# RHTO_00199 – Peptide-methionine (S)-S-oxide reductase in Rhodotorula toruloides

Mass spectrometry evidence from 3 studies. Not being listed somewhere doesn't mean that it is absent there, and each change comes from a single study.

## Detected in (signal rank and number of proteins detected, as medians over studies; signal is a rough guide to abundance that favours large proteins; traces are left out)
* cultured cells | #970 of 2600 (2 studies, 760 to 1200)

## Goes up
* xylose vs glucose as sole carbon source [Rhodotorula toruloides CBS 14 cells grown in batch bioreactor cultures under nitrogen limitation]: 2.4x (n=3)
* 120 h stationary phase vs 48 h exponential phase [Rhodotorula toruloides cells grown on xylose in batch bioreactors]: 2.1x (n=3)
* 168 h late stationary phase vs 48 h exponential phase [Rhodotorula toruloides cells grown on xylose in batch bioreactors]: 2.5x (n=3)